# ATPIF1 Uncharacterized protein in Gallus gallus

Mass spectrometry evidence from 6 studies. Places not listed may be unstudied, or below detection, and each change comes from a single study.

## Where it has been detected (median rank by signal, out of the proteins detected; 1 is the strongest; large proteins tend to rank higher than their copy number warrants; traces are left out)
chondrogenic micromass culture: no. 340 of 5900 (1 study)
liver: no. 290 of 3300 (2 studies, 160 to 420)
skeletal muscle: no. 380 of 1000 (1 study)
brain: no. 2100 of 6300 (1 study)
midbrain: no. 3600 of 5800 (1 study)

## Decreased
chondrogenic micromass cultures from chicken embryonic limb bud chondroprogenitor cells; day 6 vs day 1 of chondrogenic culture: 4.4-fold (n=3)

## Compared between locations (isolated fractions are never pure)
Gallus gallus embryo cells; migrasomes (trypsin) vs cell body: 2.3-fold higher (n=2)